Stomach luminal lipid metabolites in C57BL/6 mice after 24 h oral amoxicillin

Mice drank water containing amoxicillin, or plain vehicle, for 24 hours, and the stomach contents were then sampled. Amoxicillin is a broad-spectrum penicillin that kills many gut bacteria. The mouse forestomach carries a Lactobacillus-rich resident community. The stomach also receives food and, because mice eat their feces, material from the lower gut.

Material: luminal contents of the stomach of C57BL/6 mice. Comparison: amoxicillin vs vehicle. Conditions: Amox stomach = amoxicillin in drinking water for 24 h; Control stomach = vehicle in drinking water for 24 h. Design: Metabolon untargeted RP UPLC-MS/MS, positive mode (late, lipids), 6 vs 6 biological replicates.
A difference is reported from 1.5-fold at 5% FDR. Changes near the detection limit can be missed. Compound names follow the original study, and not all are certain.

Of 219 compounds compared, 5 were higher and 1 lower in “Amox stomach” than in “Control stomach”.

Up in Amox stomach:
CAR 18:1;DC (tentative): 16-fold; CAR 10:1: 8.9-fold; CAR 12:1: 7.5-fold; CAR 18:0;DC (tentative): 4.1-fold; Pheophorbide A: 2.9-fold.

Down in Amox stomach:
PE 16:0/16:1 (tentative): 3.7-fold.

Most of the increases are acylcarnitines, including dicarboxylic and unsaturated medium-chain species. Because mice are coprophagic, the rise in stomach contents may partly reflect ingested material from the large intestine. Pheophorbide A is a chlorophyll breakdown product that comes from the chow.